Title: Bos taurus PPIF (Peptidyl-prolyl cis-trans isomerase F, mitochondrial)

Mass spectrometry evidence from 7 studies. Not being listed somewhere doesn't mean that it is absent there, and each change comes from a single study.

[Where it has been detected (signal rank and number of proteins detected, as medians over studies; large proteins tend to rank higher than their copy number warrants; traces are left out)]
• liver  #260 of 720 (1 study)
• rumen epithelium  #1800 of 3000 (1 study)
• sperm  #1700 of 2500 (1 study)
• MDBK cells (Bos taurus with Caprine alphaherpesvirus 1)  #1900 of 3100 (1 study)
• MDBK cells  #2000 of 3100 (1 study)
• kidney  #2900 of 5200 (1 study)

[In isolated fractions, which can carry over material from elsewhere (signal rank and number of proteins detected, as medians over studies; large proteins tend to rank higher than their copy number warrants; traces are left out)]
• heart, mitochondria  #480 of 3500 (1 study)
• rod outer segments, membranes  #690 of 2900 (1 study)